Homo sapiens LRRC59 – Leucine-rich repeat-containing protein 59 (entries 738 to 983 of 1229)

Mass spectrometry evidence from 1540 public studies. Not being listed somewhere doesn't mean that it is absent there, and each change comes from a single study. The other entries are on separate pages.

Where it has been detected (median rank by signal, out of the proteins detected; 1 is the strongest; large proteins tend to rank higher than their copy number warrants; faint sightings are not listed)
* CHME3 cells — #1000 of 3800 (1 study)
* prostate tumor xenograft — #650 of 1500 (1 study)
* occipital artery — #1100 of 4200 (1 study)
* tumor interstitial fluid — #800 of 2200 (1 study)
* temporal cortex — #1200 of 4800 (2 studies, 1100 to 1200)
* NLF cells — #1000 of 3600 (1 study)
* H1792 cells — #910 of 2900 (1 study)
* prostate — #860 of 2500 (3 studies, 400 to 1300)
* medulloblastoma tumor — #1600 of 8300 (1 study)
* oral squamous cell carcinoma tissue — #710 of 1700 (1 study)
* adipocytes — #1100 of 3700 (2 studies, 420 to 1700)
* B-ALL cells — #740 of 1800 (1 study)
* interventricular septum — #1300 of 5400 (1 study)
* CD4+ CAR-T cells — #1200 of 5100 (1 study)
* epidermis — #790 of 2100 (4 studies, 600 to 1300)
* thymus — #960 of 3100 (1 study)
* monocyte-derived dendritic cells — #810 of 2100 (1 study)
* pancreatic β-like cell spheroids — #850 of 2400 (1 study)
* duodenum — #680 of 1500 (1 study)
* cerebellum — #1100 of 3700 (5 studies, 830 to 2100)
* skin — #1000 of 3400 (10 studies, middle half 910 to 1300)
* NCM460 cells — #660 of 1300 (1 study)
* temporal artery — #1200 of 4200 (1 study)
* fibroblastic foci — #820 of 2000 (2 studies, 620 to 1000)
* carotid atherosclerotic plaque — #1000 of 3000 (2 studies, 690 to 1300)
* high-grade glioma — #1300 of 4600 (1 study)
* intestine — #930 of 2400 (2 studies, 330 to 1500)
* subcutaneous adipose tissue — #1200 of 3900 (3 studies, 840 to 1600)
* chronic lymphocytic leukemia cells — #1200 of 3800 (3 studies, 1100 to 1200)
* retinal pigment epithelium — #1700 of 7100 (1 study)
* anus — #990 of 2600 (1 study)
* infrarenal aorta — #950 of 2300 (1 study)
* lymphoblastoid cells — #1200 of 3600 (2 studies, 1000 to 1300)
* blood — #1200 of 3400 (1 study)
* midbrain organoids — #1300 of 4400 (2 studies, 1200 to 1400)
* skin mast cells — #1100 of 2900 (1 study)
* tear fluid — #1100 of 3200 (2 studies, 960 to 1300)
* craniopharyngioma — #1200 of 3600 (1 study)
* skull bone marrow — #1300 of 4300 (1 study)
* skeletal muscle — #1300 of 4200 (5 studies, 980 to 1900)
* menstrual blood-derived mesenchymal stem cells — #740 of 1300 (1 study)
* kidney cortex — #1400 of 4600 (2 studies, 1100 to 1700)
* prefrontal cortex — #1900 of 8500 (1 study)
* terminal ileum — #810 of 1500 (1 study)
* mitral valve — #1100 of 3000 (1 study)
* femoral artery — #1300 of 3600 (1 study)
* induced regulatory T cells — #1200 of 3500 (1 study)
* circulating osteoprogenitor cells — #1100 of 2900 (1 study)
* adipose tissue mast cells — #1200 of 3000 (1 study)
* brain — #1400 of 4500 (4 studies, 1200 to 1800)
* sperm — #1400 of 4500 (6 studies, 900 to 2600)
* saliva — #750 of 1200 (1 study)
* sputum — #960 of 1900 (2 studies, 780 to 1100)
* meningioma — #710 of 1100 (1 study)
* LNCaP AI cells — #1800 of 6700 (1 study)
* left ventricle — #1600 of 5000 (5 studies, 1300 to 2100)
* iPSC-derived neural stem cells (Homo sapiens with Zika virus) — #870 of 1500 (1 study)
* thrombus — #950 of 1800 (2 studies, 700 to 1200)
* skull — #1500 of 4200 (2 studies, 840 to 2100)
* hepatocyte-like cells — #1300 of 3300 (1 study)
* anterior lens capsule — #1700 of 5500 (1 study)
* iPSC-derived neural stem cells (Homo sapiens with Dengue virus) — #900 of 1500 (1 study)
* bronchoalveolar lavage fluid — #1600 of 4600 (1 study)
* iPSC-derived neural stem cells — #910 of 1500 (1 study)
* cultured adipocytes — #1800 of 6000 (1 study)
* pancreatic stroma — #1100 of 2000 (1 study)
* honeycomb cyst airway — #1400 of 3500 (1 study)
* temporal lobe — #1500 of 3800 (1 study)
* SW1710 cells — #1200 of 2500 (1 study)
* left atrium — #1800 of 5300 (1 study)
* appendix — #1100 of 2000 (1 study)
* gingiva — #930 of 1400 (1 study)
* neural stem cell spheroids — #1300 of 2600 (1 study)
* CD8+ T cell clones — #1300 of 2800 (1 study)
* spleen — #1400 of 3200 (1 study)
* kidney tubulointerstitium — #2100 of 6800 (1 study)
* iPSC-derived retinal pigment epithelium — #2200 of 7600 (1 study)
* premotor cortex — #1500 of 3700 (1 study)
* dermis — #1300 of 2500 (2 studies, 620 to 1900)
* cerebral cortex — #1900 of 5500 (4 studies, 1600 to 2500)
* blood neutrophils — #1600 of 3800 (9 studies, middle half 1400 to 1800)
* colon submucosa/wall — #1400 of 3000 (1 study)
* mural thrombus — #1100 of 1700 (1 study)
* neutrophils — #1400 of 3100 (4 studies, 1100 to 1900)
* medulla oblongata — #1400 of 2900 (1 study)
* visceral adipose tissue — #1300 of 2400 (2 studies, 1100 to 1400)
* kidney — #1600 of 3900 (5 studies, 1300 to 2000)
* frontal cortex — #1700 of 3900 (4 studies, 980 to 2200)
* Purkinje cells — #1600 of 3400 (1 study)
* mammary xenograft tumor (Homo sapiens with Mus musculus) — #2500 of 8100 (1 study)
* dorsolateral prefrontal cortex — #1500 of 2800 (1 study)
* hippocampus — #1800 of 4100 (4 studies, 880 to 2400)
* olfactory bulb — #1600 of 3300 (1 study)
* right atrium — #2000 of 5200 (2 studies, 1600 to 2400)
* lung alveoli — #1200 of 1700 (1 study)
* carotid artery — #1300 of 2200 (1 study)
* white matter — #2000 of 5200 (2 studies, 2000 to 2100)
* meninges — #1500 of 2800 (2 studies, 1400 to 1600)
* regulatory T cells — #1600 of 3100 (1 study)
* CD4+CCR6+ T cells — #2100 of 5000 (1 study)
* heart — #1900 of 4200 (3 studies, 1500 to 2900)
* lymph node — #1400 of 2000 (1 study)
* motor cortex — #1700 of 3000 (1 study)
* right atrial appendage — #1900 of 3900 (1 study)
* sensorimotor cortex — #1800 of 3200 (1 study)
* left ventricle myocardium — #1700 of 2700 (1 study)
* naive T cells — #2400 of 5400 (1 study)
* right ventricle myocardium — #1700 of 2600 (1 study)
* middle temporal gyrus — #1900 of 3200 (1 study)
* mammary epithelial and breast cancer cell lines — #2200 of 4300 (1 study)
* brainstem — #2100 of 4000 (1 study)
* CA1 region of hippocampus — #2500 of 5300 (1 study)
* soleus muscle — #2100 of 3600 (1 study)
* melanoma tumor — #1800 of 2700 (1 study)
* entorhinal cortex — #2500 of 4800 (1 study)
* conventional CD4+ T cells — #1900 of 3000 (1 study)
* testis — #2800 of 5700 (1 study)
* myocardium — #2000 of 2800 (1 study)
* substantia nigra — #2800 of 5200 (1 study)
* perirhinal cortex — #2800 of 4900 (1 study)
* memory T cells — #3000 of 5500 (1 study)
* B cells — #2800 of 4400 (2 studies, 1300 to 4300)
* kidney tubules — #3300 of 5000 (1 study)

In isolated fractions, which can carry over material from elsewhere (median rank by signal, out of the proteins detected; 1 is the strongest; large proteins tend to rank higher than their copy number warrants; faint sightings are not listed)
* MRC-5 cells, membranes — #8 of 2800 (1 study)
* lung adenocarcinoma cell lines, membranes — #21 of 2200 (1 study)
* glioblastoma cells, mitochondria-associated membranes — #50 of 7500 (1 study)
* SK-N-BE(2)-C cells, plasma membrane — #41 of 4900 (1 study)
* myoblasts, membranes — #35 of 3000 (1 study)
* K562 cells, mitochondria insoluble fraction — #34 of 2700 (1 study)
* NLF cells, plasma membrane — #47 of 4300 (1 study)
* HEK293 cells, mitochondria — #44 of 2900 (7 studies, 16 to 310)
* NB-EBC1 cells, plasma membrane — #63 of 5000 (1 study)
* IMR-5 cells, plasma membrane — #68 of 4500 (1 study)
* HEK293 cells, exported nanoparticle-condensate complexes — #52 of 2500 (1 study)
* Kelly cells, plasma membrane — #60 of 3400 (1 study)
* rhabdomyosarcoma cells, membranes — #71 of 4500 (1 study)
* PC-3 cells, membranes — #78 of 4600 (1 study)
* neuroblastoma xenograft, plasma membrane — #82 of 4300 (1 study)
* HEK293T cells, REEP5-positive ER membrane vesicles — #79 of 3700 (1 study)
* HCT116 cells, mitochondria — #69 of 2700 (1 study)
* HEK293T cells, SEC61b-positive ER membrane vesicles — #55 of 1700 (1 study)
* HEK293F cells, microsomes — #80 of 3500 (1 study)
* SK-N-AS cells, plasma membrane — #90 of 4400 (1 study)
* engineered vascular tissue, soluble extract — #120 of 8100 (1 study)
* SH-SY5Y cells, plasma membrane — #93 of 4600 (1 study)
* NCCIT cells, membranes — #82 of 3400 (1 study)
* HEK293T cells, mitochondria — #80 of 2800 (3 studies, 26 to 440)
* K562 cells, mitochondria soluble fraction — #71 of 2200 (1 study)
* SH-SY5Y cells, cell surface — #79 of 2300 (1 study)
* trophectoderm stem cells, nanovesicles — #76 of 2100 (1 study)
* fibroblasts, mitochondria-enriched membranes — #94 of 3100 (1 study)
* HAP1 cells, mitochondria — #89 of 2700 (1 study)
* K562 cells, mitochondria — #100 of 3100 (1 study)
* K562 cells, lysosomes — #120 of 3700 (1 study)
* HCT116 cells, membranes — #120 of 3100 (2 studies, 110 to 130)
* PNT2 cells, membranes — #120 of 3000 (1 study)
* foreskin fibroblasts, cytoplasm — #170 of 5900 (1 study)
* HCT116 cells, nucleus — #130 of 3100 (4 studies, 76 to 350)
* iPSC-derived cardiac fibroblast matrix, decellularized extracellular matrix — #180 of 5700 (1 study)
* KBM-7 cells, chromatin — #130 of 3200 (1 study)
* THP-1 macrophages, lipid droplets — #94 of 1600 (1 study)
* Caco-2 cells, membranes — #120 of 2600 (1 study)
* HEK293 cells, nucleoplasm — #140 of 3700 (2 studies, 120 to 170)
* MDA-MB-231 cells, membranes — #160 of 4300 (1 study)
* HEK293 cells, chromatin — #170 of 4500 (1 study)
* MIA PaCa-2 cells, membranes — #120 of 2300 (1 study)
* NGP cells, plasma membrane — #200 of 5500 (1 study)
* HEK293 cells, soluble fraction — #180 of 4300 (1 study)
* IMR-90 cells, lysosomes — #100 of 1300 (1 study)
* BLaER1 cells, chromatin — #200 of 4800 (1 study)
* myeloma plasma cells, cell surface — #130 of 2000 (1 study)
* adipocytes, mitochondria — #130 of 2000 (1 study)
* naive pluripotent stem cells, chromatin — #220 of 5600 (1 study)
* Ewing sarcoma xenograft tumors, plasma membrane (Homo sapiens with Mus musculus) — #130 of 1800 (1 study)
* SUM159PT cells, lipid droplets — #78 of 620 (1 study)
* HepG2 cells, mitochondria — #130 of 1700 (1 study)
* HEK293 cells, Sarkosyl-soluble fraction — #180 of 3300 (1 study)
* BJ fibroblasts, protein aggregates — #120 of 1500 (1 study)
* HEK293F cells, cytoplasm — #250 of 5700 (1 study)
* MDA-MB-231 cells, nucleus — #220 of 4600 (1 study)
* SH-SY5Y cells, extracellular neuromelanin-like granules — #160 of 1900 (1 study)
* HEK293T cells, lysosomes — #190 of 2700 (1 study)
* fibroblasts, mitochondria — #180 of 2300 (1 study)
* T47D cells, mitochondria — #170 of 2100 (1 study)
* Huh7 cells, polysomes (Homo sapiens with Poliovirus) — #120 of 990 (1 study)
* coronary artery endothelial cells, nucleus — #130 of 1200 (1 study)
* MDA-MB-231 cells, mitochondria — #180 of 2100 (1 study)
* MCF7 cells, nucleus — #130 of 980 (1 study)
* 16HBE14o- cells, microvesicles — #250 of 3800 (1 study)
* BEAS-2B cells, cytoplasm — #250 of 3800 (1 study)
* fibroblasts, organelles — #340 of 6700 (1 study)
* U2OS cells, nucleus — #210 of 2300 (2 studies, 130 to 290)
* NBL-S cells, plasma membrane — #300 of 4800 (1 study)
* U2OS cells, mitochondria-enriched membranes — #290 of 3900 (1 study)
* KU812 cells, RNA-binding proteome — #170 of 1400 (1 study)
* melanoma cells, 80S monosomes — #74 of 250 (1 study)
* NCI-H358 cells in decellularized lung scaffold, extracellular matrix extract (Homo sapiens with Rattus norvegicus) — #260 of 3000 (1 study)
* C-33 A cells, cytoplasm — #230 of 2300 (1 study)
* Huh7 cells, polysomes — #150 of 990 (1 study)
* DOK cells, migrasomes — #240 of 2300 (1 study)
* MCF7 cells, membrane and organelle fraction — #210 of 1800 (1 study)
* SH-SY5Y cells, mitochondria — #280 of 3000 (1 study)
* fibroblasts, nucleus (Homo sapiens with Murine respirovirus) — #420 of 6600 (1 study)
* HEK293T cells, FUS droplets — #250 of 2400 (1 study)
* fibroblasts, organelles (Homo sapiens with Murine respirovirus) — #420 of 6700 (1 study)
* A549 cells, nucleus — #200 of 1500 (1 study)
* U2OS cells, mitochondria — #240 of 2100 (1 study)
* blood plasma, extracellular vesicles — #270 of 2700 (2 studies, 170 to 380)
* induced pluripotent stem cells, mitochondria-enriched membranes — #310 of 3300 (1 study)
* fibroblasts, nucleus — #440 of 6600 (1 study)
* mammary epithelial cells, ribosomes — #160 of 880 (1 study)
* HUVEC, extracellular matrix deposit — #230 of 1700 (1 study)
* Huh7 cells, polysomes (Homo sapiens with Zika virus) — #170 of 960 (1 study)
* liver, microsomes — #340 of 3800 (1 study)
* umbilical vein endothelial cells, mitochondria — #310 of 2900 (1 study)
* RPE1 cells, chromatin — #400 of 4600 (1 study)
* myeloma cell lines, cell surface — #180 of 850 (1 study)
* umbilical vein endothelial cells, mitochondria (Homo sapiens with Acinetobacter baumannii) — #310 of 2600 (1 study)
* HPDE6-C7 cells, cell-derived extracellular matrix — #150 of 570 (1 study)
* MCF-12F cells, mitochondria — #280 of 2100 (1 study)
* foreskin fibroblasts, nucleus — #420 of 4500 (1 study)
* vascular smooth muscle cells, extracellular vesicles — #390 of 3900 (1 study)
* IMR-90 cells, insoluble fraction — #540 of 7300 (1 study)
* PC-3 cells, extracellular vesicles — #390 of 3600 (1 study)
* brain microvascular endothelial cells, extracellular vesicles — #310 of 2200 (2 studies, 170 to 450)
* kidney organoids, cellular fraction — #420 of 4100 (1 study)
* engineered vascular tissue, ECM-enriched extract (guanidine) — #600 of 7800 (1 study)
* BEAS-2B cells, nucleus — #400 of 3600 (1 study)
* K562 cells, NP-40-soluble fraction — #500 of 5400 (1 study)
* L363 cells, cell surface — #380 of 3000 (1 study)
* stomach, ultrafiltrate below 10 kDa — #280 of 1700 (1 study)
* ARPE-19 cells, late endosomes — #340 of 2400 (1 study)
* Huh7 cells, cytoplasm — #540 of 5700 (1 study)
* HAP1 cells, nucleus — #350 of 2400 (1 study)
* HCT116 cells, culture medium — #350 of 2400 (2 studies, 310 to 390)
* HEK293T cells, microsomes — #580 of 6400 (1 study)
* RPE-1 cells, cell-derived extracellular matrix — #260 of 1200 (1 study)
* RPE1 cells, DNA-protein cross-links — #350 of 2200 (1 study)
* RPMI 8226 cells, cell surface — #400 of 2900 (2 studies, 300 to 500)
* Huh7 cells, polysomes (Homo sapiens with Dengue virus) — #220 of 880 (1 study)
* SU-DHL-5 cells, chromatin — #440 of 3400 (1 study)
* SK-BR-3 cells, membranes — #380 of 2500 (1 study)
* SHEP21N cells, membranes — #430 of 3200 (1 study)
* LS1034 cells, culture medium — #620 of 5700 (1 study)
* THP-1 cells, culture medium — #370 of 2000 (1 study)
* IMR-90 cells, soluble fraction — #700 of 7100 (1 study)